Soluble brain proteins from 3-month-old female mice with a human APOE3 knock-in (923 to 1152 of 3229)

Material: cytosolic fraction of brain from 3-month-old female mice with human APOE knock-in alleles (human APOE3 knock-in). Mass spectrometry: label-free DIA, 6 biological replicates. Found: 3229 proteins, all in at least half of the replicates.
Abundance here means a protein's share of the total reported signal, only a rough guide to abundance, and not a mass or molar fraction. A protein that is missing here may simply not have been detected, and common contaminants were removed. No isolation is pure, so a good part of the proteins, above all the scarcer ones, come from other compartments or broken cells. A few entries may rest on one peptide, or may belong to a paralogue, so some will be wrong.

rank	gene	protein_id	protein_name	share (ppm)	annotated_in
923	Atp2b4	Q6Q477	Plasma membrane calcium-transporting ATPase 4	150	membrane and cell projection
924	Rala	P63321	Ras-related protein Ral-A	150	cell membrane and cleavage furrow
925	Kras	P32883	GTPase KRas	150	cell membrane and endomembrane system
926	Pip4k2c	Q91XU3	Phosphatidylinositol 5-phosphate 4-kinase type-2 gamma	140	endoplasmic reticulum and cytoplasm
927	Sgta	Q8BJU0	Small glutamine-rich tetratricopeptide repeat-containing protein alpha	140	cytoplasm and nucleus
928	Dcps	Q9DAR7	m7GpppX diphosphatase	140	cytoplasm and nucleus
929	Sub1	P11031	Activated RNA polymerase II transcriptional coactivator p15	140	nucleus
930	Anxa3	O35639	Annexin A3	140	
931	Icam5	Q60625	Intercellular adhesion molecule 5	140	membrane
932	Mars1	Q68FL6	Methionine--tRNA ligase, cytoplasmic	140	cytoplasm and cytosol
933	Vps26a	P40336	Vacuolar protein sorting-associated protein 26A	140	cytoplasm and endosome membrane
934	Psmd13	Q9WVJ2	26S proteasome non-ATPase regulatory subunit 13	140	
935	C1qbp	O35658	Complement component 1 Q subcomponent-binding protein, mitochondrial	140	mitochondrion and nucleus
936	Fdps	Q920E5	Farnesyl pyrophosphate synthase	140	cytoplasm
937	Snx4	Q91YJ2	Sorting nexin-4	140	early endosome and early endosome membrane
938	Wipf3	P0C7L0	WAS/WASL-interacting protein family member 3	140	cytoplasm
939	Strap	Q9Z1Z2	Serine-threonine kinase receptor-associated protein	140	cytoplasm and nucleus
940	Ftl1	P29391	Ferritin light chain 1	140	cytoplasm and cytoplasmic vesicle
941	Carhsp1	Q9CR86	Calcium-regulated heat stable protein 1	140	cytoplasm and p-body
942	Abr	Q5SSL4	Active breakpoint cluster region-related protein	140	cell projection and dendritic spine
943	Dmtn	Q9WV69	Dematin	140	cytoplasm and cytosol
944	Rps4x	P62702	Small ribosomal subunit protein eS4	140	cytoplasm and nucleus
945	Hgs	Q99LI8	Hepatocyte growth factor-regulated tyrosine kinase substrate	140	cytoplasm and early endosome membrane
946	Por	P37040	NADPH--cytochrome P450 reductase	140	endoplasmic reticulum
947	Ckap5	A2AGT5	Cytoskeleton-associated protein 5	140	cytoplasm and cytoskeleton
948	Eps15l1	Q60902	Epidermal growth factor receptor substrate 15-like 1	140	cell membrane and nucleus
949	Psmd8	Q9CX56	26S proteasome non-ATPase regulatory subunit 8	140	
950	Q91V76	Q91V76	Ester hydrolase C11orf54 homolog	140	nucleus and cytoplasm
951	Adissp	Q9D1K7	Adipose-secreted signaling protein	140	secreted
952	Pithd1	Q8BWR2	PITH domain-containing protein 1	140	cytoplasm
953	Cfl2	P45591	Cofilin-2	140	nucleus and cytoplasm
954	Usp9x	P70398	Ubiquitin carboxyl-terminal hydrolase 9X	140	cytoplasm and cytosol
955	Rph3a	P47708	Rabphilin-3A	140	cytoplasmic vesicle and secretory vesicle
956	Chordc1	Q9D1P4	Cysteine and histidine-rich domain-containing protein 1	140	
957	Stx12	Q9ER00	Syntaxin-12	140	endosome membrane and Golgi
958	Lonp1	Q8CGK3	Lon protease homolog, mitochondrial	140	mitochondrion
959	Cryz	P47199	Quinone oxidoreductase	140	cytoplasm
960	Prxl2a	Q9CYH2	Peroxiredoxin-like 2A	140	cytoplasm and secreted
961	Dnajc5	P60904	DnaJ homolog subfamily C member 5	140	cytoplasm and cytosol
962	Arl2	Q9D0J4	ADP-ribosylation factor-like protein 2	140	mitochondrion and cytoplasm
963	Gak	Q99KY4	Cyclin-G-associated kinase	140	cytoplasm and perinuclear region
964	Nans	Q99J77	N-acetylneuraminate-9-phosphate synthase	140	cytoplasm
965	Nmt1	O70310	Glycylpeptide N-tetradecanoyltransferase 1	140	cytoplasm and cytosol
966	Tpd52l2	Q9CYZ2	Tumor protein D54	140	
967	Akr7a2	Q8CG76	Aflatoxin B1 aldehyde reductase member 2	140	mitochondrion and Golgi
968	Psmd6	Q99JI4	26S proteasome non-ATPase regulatory subunit 6	140	
969	Kif2a	P28740	Kinesin-like protein KIF2A	140	cytoplasm and cytoskeleton
970	Pcca	Q91ZA3	Propionyl-CoA carboxylase alpha chain, mitochondrial	140	mitochondrion
971	G3bp2	P97379	Ras GTPase-activating protein-binding protein 2	140	cytoplasm and stress granule
972	Iars1	Q8BU30	Isoleucine--tRNA ligase, cytoplasmic	140	cytoplasm and cytosol
973	Vps29	Q9QZ88	Vacuolar protein sorting-associated protein 29	140	cytoplasm and membrane
974	Cltb	Q6IRU5	Clathrin light chain B	140	cytoplasmic vesicle membrane and membrane
975	Ddx6	P54823	Probable ATP-dependent RNA helicase DDX6	140	cytoplasm and p-body
976	Ipo7	Q9EPL8	Importin-7	140	cytoplasm and nucleus
977	Nagk	Q9QZ08	N-acetyl-D-glucosamine kinase	140	
978	Wdr7	Q920I9	WD repeat-containing protein 7	140	
979	Cops7a	Q9CZ04	COP9 signalosome complex subunit 7a	140	cytoplasm and nucleus
980	Sec31a	Q3UPL0	Protein transport protein Sec31A	140	cytoplasm and cytoplasmic vesicle
981	Prkcb	P68404	Protein kinase C beta type	140	cytoplasm and nucleus
982	Ufc1	Q9CR09	Ubiquitin-fold modifier-conjugating enzyme 1	140	
983	Ddx1	Q91VR5	ATP-dependent RNA helicase DDX1	130	nucleus and cytoplasm
984	Myh9	Q8VDD5	Myosin-9	130	cytoplasm and cytoskeleton
985	Ptk2b	Q9QVP9	Protein-tyrosine kinase 2-beta	130	cytoplasm and perinuclear region
986	Snx3	O70492	Sorting nexin-3	130	early endosome and cytoplasmic vesicle
987	Ruvbl1	P60122	RuvB-like 1	130	nucleus and nucleoplasm
988	Dlg4	Q62108	Disks large homolog 4	130	cell membrane and postsynaptic density
989	Itpa	Q9D892	Inosine triphosphate pyrophosphatase	130	cytoplasm
990	Adprh	P54923	ADP-ribosylhydrolase ARH1	130	
991	Sncg	Q9Z0F7	Gamma-synuclein	130	cytoplasm and perinuclear region
992	Mdp1	Q9D967	Magnesium-dependent phosphatase 1	130	
993	Slc6a17	Q8BJI1	Sodium-dependent neutral amino acid transporter SLC6A17	130	cytoplasmic vesicle and secretory vesicle
994	Trnt1	Q8K1J6	CCA tRNA nucleotidyltransferase 1, mitochondrial	130	mitochondrion and cytoplasm
995	Ppfia3	P60469	Liprin-alpha-3	130	cytoplasm and cytoplasmic vesicle
996	Scrn3	Q3TMH2	Secernin-3	130	
997	Arfip1	G5E8V9	Arfaptin-1	130	Golgi
998	Xpo7	Q9EPK7	Exportin-7	130	cytoplasm and nucleus
999	Plekhh1	Q80TI1	Pleckstrin homology domain-containing family H member 1	130	
1000	Picalm	Q7M6Y3	Phosphatidylinositol-binding clathrin assembly protein	130	cell membrane and membrane
1001	Rpl13a	P19253	Large ribosomal subunit protein uL13	130	cytoplasm
1002	Dpp3	Q99KK7	Dipeptidyl peptidase 3	130	cytoplasm and cytosol
1003	Pccb	Q99MN9	Propionyl-CoA carboxylase beta chain, mitochondrial	130	mitochondrion
1004	Madd	Q80U28	MAP kinase-activating death domain protein	130	cell membrane and cytoplasm
1005	Tnpo2	Q99LG2	Transportin-2	130	cytoplasm and nucleus
1006	Skic2	Q6NZR5	Superkiller complex protein 2	130	nucleus and cytoplasm
1007	Pnp	P23492	Purine nucleoside phosphorylase	130	cytoplasm
1008	Aimp1	P31230	Aminoacyl tRNA synthase complex-interacting multifunctional protein 1	130	nucleus and cytoplasm
1009	Sumo3	Q9Z172	Small ubiquitin-related modifier 3	130	cytoplasm and nucleus
1010	Nipsnap1	O55125	Protein NipSnap homolog 1	130	mitochondrion
1011	Hnrnpdl	Q9Z130	Heterogeneous nuclear ribonucleoprotein D-like	130	nucleus and cytoplasm
1012	Acadsb	Q9DBL1	Short/branched chain specific acyl-CoA dehydrogenase, mitochondrial	130	mitochondrion
1013	Ak4	Q9WUR9	Adenylate kinase 4, mitochondrial	130	mitochondrion
1014	Eif3j1	Q3UGC7	Eukaryotic translation initiation factor 3 subunit J-A	130	cytoplasm
1015	Rps24	P62849	Small ribosomal subunit protein eS24	130	cytoplasm and nucleus
1016	Ddah2	Q99LD8	Putative hydrolase DDAH2	130	cytoplasm and mitochondrion
1017	Lgals1	P16045	Galectin-1	130	secreted and extracellular space
1018	Agap3	Q8VHH5	Arf-GAP with GTPase, ANK repeat and PH domain-containing protein 3	130	cytoplasm
1019	Nfasc	Q810U3	Neurofascin	130	cell membrane
1020	Arf6	P62331	ADP-ribosylation factor 6	130	cytoplasm and cytosol
1021	Dhx15	O35286	ATP-dependent RNA helicase DHX15	130	nucleus and nucleolus
1022	Ivd	Q9JHI5	Isovaleryl-CoA dehydrogenase, mitochondrial	130	mitochondrion
1023	Auh	Q9JLZ3	Methylglutaconyl-CoA hydratase, mitochondrial	130	mitochondrion
1024	Acsl6	Q91WC3	Long-chain-fatty-acid--CoA ligase 6	130	mitochondrion and peroxisome
1025	Arl8a	Q8VEH3	ADP-ribosylation factor-like protein 8A	130	late endosome membrane and lysosome
1026	Hnrnpa0	Q9CX86	Heterogeneous nuclear ribonucleoprotein A0	130	nucleus
1027	Pgm3	Q9CYR6	Phosphoacetylglucosamine mutase	130	
1028	Acad9	Q8JZN5	Complex I assembly factor ACAD9, mitochondrial	130	mitochondrion
1029	Itpka	Q8R071	Inositol-trisphosphate 3-kinase A	130	cytoplasm and cytoskeleton
1030	Slc4a4	O88343	Electrogenic sodium bicarbonate cotransporter 1	130	basolateral cell membrane and cell membrane
1031	Hpcal4	Q8BGZ1	Hippocalcin-like protein 4	130	
1032	Carmil2	Q3V3V9	Capping protein, Arp2/3 and myosin-I linker protein 2	130	cytoplasm and cytoskeleton
1033	Vamp1	Q62442	Vesicle-associated membrane protein 1	130	cytoplasmic vesicle and secretory vesicle
1034	Gstm7	Q80W21	Glutathione S-transferase Mu 7	130	cytoplasm
1035	Pip4k2a	O70172	Phosphatidylinositol 5-phosphate 4-kinase type-2 alpha	130	cell membrane and nucleus
1036	Farsb	Q9WUA2	Phenylalanine--tRNA ligase beta subunit	130	cytoplasm
1037	Gnaq	P21279	Guanine nucleotide-binding protein G(q) subunit alpha	130	cell membrane and Golgi
1038	Tmod2	Q9JKK7	Tropomodulin-2	130	cytoplasm and cytoskeleton
1039	Adsl	P54822	Adenylosuccinate lyase	130	
1040	Scamp5	Q9JKD3	Secretory carrier-associated membrane protein 5	130	cell membrane and Golgi
1041	Prmt5	Q8CIG8	Protein arginine N-methyltransferase 5	130	cytoplasm and nucleus
1042	Kars1	Q99MN1	Lysine--tRNA ligase	130	cytoplasm and cytosol
1043	Fermt2	Q8CIB5	Fermitin family homolog 2	130	cytoplasm and cell cortex
1044	Nebl	Q9DC07	LIM zinc-binding domain-containing Nebulette	130	cytoplasm
1045	Drg2	Q9QXB9	Developmentally-regulated GTP-binding protein 2	130	nucleus and cytoplasm
1046	Appl1	Q8K3H0	DCC-interacting protein 13-alpha	130	early endosome membrane and nucleus
1047	Uso1	Q9Z1Z0	General vesicular transport factor p115	120	cytoplasm and cytosol
1048	Asns	Q61024	Asparagine synthetase [glutamine-hydrolyzing]	120	
1049	Ube2k	P61087	Ubiquitin-conjugating enzyme E2 K	120	cytoplasm
1050	Ptgds	O09114	Prostaglandin-H2 D-isomerase	120	rough endoplasmic reticulum and nucleus
1051	Lypla2	Q9WTL7	Acyl-protein thioesterase 2	120	cytoplasm
1052	Ube2o	Q6ZPJ3	(E3-independent) E2 ubiquitin-conjugating enzyme UBE2O	120	cytoplasm and nucleus
1053	Clasp2	Q8BRT1	CLIP-associating protein 2	120	cytoplasm and cytoskeleton
1054	Pdhx	Q8BKZ9	Pyruvate dehydrogenase protein X component, mitochondrial	120	mitochondrion
1055	Ppp1r9b	Q6R891	Neurabin-2	120	cytoplasm and cytoskeleton
1056	Trappc3	O55013	Trafficking protein particle complex subunit 3	120	Golgi and endoplasmic reticulum
1057	Copb1	Q9JIF7	Coatomer subunit beta	120	cytoplasm and Golgi
1058	Gart	Q64737	Trifunctional purine biosynthetic protein adenosine-3	120	
1059	Cars1	Q9ER72	Cysteine--tRNA ligase, cytoplasmic	120	cytoplasm
1060	Gclm	O09172	Glutamate--cysteine ligase regulatory subunit	120	
1061	Crtac1	Q8R555	Cartilage acidic protein 1	120	secreted and extracellular space
1062	Gss	P51855	Glutathione synthetase	120	
1063	Gbe1	Q9D6Y9	1,4-alpha-glucan-branching enzyme	120	
1064	Gnb5	P62881	Guanine nucleotide-binding protein subunit beta-5	120	membrane
1065	Gpx1	P11352	Glutathione peroxidase 1	120	cytoplasm and mitochondrion
1066	Oxsr1	Q6P9R2	Serine/threonine-protein kinase OSR1	120	cytoplasm
1067	Mmut	P16332	Methylmalonyl-CoA mutase, mitochondrial	120	mitochondrion and cytoplasm
1068	Wdr13	Q91V09	WD repeat-containing protein 13	120	nucleus
1069	Cdipt	Q8VDP6	CDP-diacylglycerol--inositol 3-phosphatidyltransferase	120	endoplasmic reticulum and cell membrane
1070	Sdha	Q8K2B3	Succinate dehydrogenase [ubiquinone] flavoprotein subunit, mitochondrial	120	mitochondrion
1071	Ube2v1	Q9CZY3	Ubiquitin-conjugating enzyme E2 variant 1	120	nucleus
1072	Csnk2b	P67871	Casein kinase II subunit beta	120	nucleus
1073	Nova2	A0A1W2P872	RNA-binding protein Nova-2	120	nucleus
1074	Aldh4a1	Q8CHT0	Delta-1-pyrroline-5-carboxylate dehydrogenase, mitochondrial	120	mitochondrion
1075	Acadm	P45952	Medium-chain specific acyl-CoA dehydrogenase, mitochondrial	120	mitochondrion
1076	Tpp2	Q64514	Tripeptidyl-peptidase 2	120	cytoplasm and nucleus
1077	Snx27	Q3UHD6	Sorting nexin-27	120	early endosome membrane and cytoplasm
1078	Cask	O70589	Peripheral plasma membrane protein CASK	120	nucleus and cytoplasm
1079	Copa	Q8CIE6	Coatomer subunit alpha	120	cytoplasm and Golgi
1080	Psmd4	O35226	26S proteasome non-ATPase regulatory subunit 4	120	
1081	Gstz1	Q9WVL0	Maleylacetoacetate isomerase	120	cytoplasm
1082	Coro2b	Q8BH44	Coronin-2B	120	cytoplasm and cytoskeleton
1083	Ppm1e	Q80TL0	Protein phosphatase 1E	120	nucleus and cytoplasm
1084	Setd7	Q8VHL1	Histone-lysine N-methyltransferase SETD7	120	nucleus and chromosome
1085	Necab2	Q91ZP9	N-terminal EF-hand calcium-binding protein 2	120	cytoplasm and cell projection
1086	Rheb	Q921J2	GTP-binding protein Rheb	120	endomembrane system and lysosome
1087	Clint1	Q99KN9	Clathrin interactor 1	120	cytoplasm and perinuclear region
1088	Ap3m2	Q8R2R9	AP-3 complex subunit mu-2	120	Golgi and cytoplasmic vesicle membrane
1089	Ufm1	P61961	Ubiquitin-fold modifier 1	120	nucleus and cytoplasm
1090	Gnal	Q8CGK7	Guanine nucleotide-binding protein G(olf) subunit alpha	120	cell membrane
1091	Gdap1l1	Q8VE33	Ganglioside-induced differentiation-associated protein 1-like 1	120	
1092	Sirpa	P97797	Tyrosine-protein phosphatase non-receptor type substrate 1	120	membrane
1093	Clip1	Q922J3	CAP-Gly domain-containing linker protein 1	120	cytoplasm and cytoskeleton
1094	Trim3	Q9R1R2	Tripartite motif-containing protein 3	120	cytoplasm and early endosome
1095	Ykt6	Q9CQW1	Synaptobrevin homolog YKT6	120	cytoplasm and cytosol
1096	Hnrnpc	Q9Z204	Heterogeneous nuclear ribonucleoproteins C1/C2	120	nucleus
1097	Hnrnpm	Q9D0E1	Heterogeneous nuclear ribonucleoprotein M	120	nucleus
1098	Actn1	Q7TPR4	Alpha-actinin-1	120	cytoplasm and cytoskeleton
1099	Ckm	P07310	Creatine kinase M-type	120	cytoplasm
1100	Eif3f	Q9DCH4	Eukaryotic translation initiation factor 3 subunit F	120	cytoplasm
1101	H1-4	P43274	Histone H1.4	120	nucleus and chromosome
1102	Adprs	Q8CG72	ADP-ribosylhydrolase ARH3	120	nucleus and cytoplasm
1103	Etf1	Q8BWY3	Eukaryotic peptide chain release factor subunit 1	120	cytoplasm
1104	Diras1	Q91Z61	GTP-binding protein Di-Ras1	110	cell membrane
1105	Slc25a12	Q8BH59	Electrogenic aspartate/glutamate antiporter SLC25A12, mitochondrial	110	mitochondrion
1106	Ufd1	P70362	Ubiquitin recognition factor in ER-associated degradation protein 1	110	nucleus and cytoplasm
1107	Rab4b	Q91ZR1	Ras-related protein Rab-4B	110	cell membrane and early endosome membrane
1108	Coro7	Q9D2V7	Coronin-7	110	Golgi and cytoplasmic vesicle
1109	Nbea	Q9EPN1	Neurobeachin	110	membrane and endomembrane system
1110	Tnks1bp1	P58871	182 kDa tankyrase-1-binding protein	110	nucleus and cytoplasm
1111	Ado	Q6PDY2	2-aminoethanethiol dioxygenase	110	
1112	Huwe1	Q7TMY8	E3 ubiquitin-protein ligase HUWE1	110	cytoplasm and nucleus
1113	Phkb	Q7TSH2	Phosphorylase b kinase regulatory subunit beta	110	cell membrane
1114	Hibch	Q8QZS1	3-hydroxyisobutyryl-CoA hydrolase, mitochondrial	110	mitochondrion
1115	Drap1	Q9D6N5	Dr1-associated corepressor	110	nucleus
1116	Fbxl16	A2RT62	F-box/LRR-repeat protein 16	110	
1117	Acy1	Q99JW2	Aminoacylase-1	110	cytoplasm
1118	Usp8	Q80U87	Ubiquitin carboxyl-terminal hydrolase 8	110	cytoplasm and nucleus
1119	Fgf12	P61329	Fibroblast growth factor 12	110	nucleus
1120	Pak3	Q61036	Serine/threonine-protein kinase PAK 3	110	cytoplasm
1121	Eif2s1	Q6ZWX6	Eukaryotic translation initiation factor 2 subunit 1	110	cytoplasm and stress granule
1122	Sms	P97355	Spermine synthase	110	
1123	Vcl	Q64727	Vinculin	110	cell membrane and cell junction
1124	Eif3h	Q91WK2	Eukaryotic translation initiation factor 3 subunit H	110	cytoplasm
1125	Fubp1	Q91WJ8	Far upstream element-binding protein 1	110	nucleus
1126	Eipr1	Q8K0G5	EARP and GARP complex-interacting protein 1	110	Golgi
1127	Ppp1r2	Q9DCL8	Protein phosphatase inhibitor 2	110	
1128	Akap5	D3YVF0	A-kinase anchor protein 5	110	postsynaptic recycling endosome membrane and cell projection
1129	Snrpd1	P62315	Small nuclear ribonucleoprotein Sm D1	110	cytoplasm and cytosol
1130	Twf2	Q9Z0P5	Twinfilin-2	110	cytoplasm and cytoskeleton
1131	Plcl1	Q3USB7	Inactive phospholipase C-like protein 1	110	cytoplasm
1132	Akr1b7	P21300	Aldo-keto reductase family 1 member B7	110	cytoplasm
1133	Epm2aip1	Q8VEH5	EPM2A-interacting protein 1	110	endoplasmic reticulum
1134	Pdia4	P08003	Protein disulfide-isomerase A4	110	endoplasmic reticulum and melanosome
1135	Ehd4	Q9EQP2	EH domain-containing protein 4	110	early endosome membrane and recycling endosome membrane
1136	Gaa	P70699	Lysosomal alpha-glucosidase	110	lysosome
1137	Ak5	Q920P5	Adenylate kinase isoenzyme 5	110	cytoplasm
1138	Sri	Q6P069	Sorcin	110	cytoplasm and sarcoplasmic reticulum membrane
1139	Mtcl3	Q6NZL0	Microtubule cross-linking factor 3	110	membrane
1140	Nmral1	Q8K2T1	NmrA-like family domain-containing protein 1	110	cytoplasm and perinuclear region
1141	Rsu1	Q01730	Ras suppressor protein 1	110	
1142	Pak6	Q3ULB5	Serine/threonine-protein kinase PAK 6	110	cytoplasm and nucleus
1143	Pdcd6ip	Q9WU78	Programmed cell death 6-interacting protein	110	cytoplasm and cytosol
1144	Dctn4	Q8CBY8	Dynactin subunit 4	110	cytoplasm and cytoskeleton
1145	Elob	P62869	Elongin-B	110	nucleus
1146	Nit1	Q8VDK1	Deaminated glutathione amidase	110	mitochondrion and cytoplasm
1147	Gsk3b	Q9WV60	Glycogen synthase kinase-3 beta	110	cytoplasm and nucleus
1148	Cul3	Q9JLV5	Cullin-3	110	nucleus and Golgi
1149	Sord	Q64442	Sorbitol dehydrogenase	110	mitochondrion and cell projection
1150	Vwa5a	Q99KC8	von Willebrand factor A domain-containing protein 5A	110	
1151	Marcks	P26645	Myristoylated alanine-rich C-kinase substrate	110	cell membrane and cytoplasm
1152	Camk1d	Q8BW96	Calcium/calmodulin-dependent protein kinase type 1D	110	cytoplasm and nucleus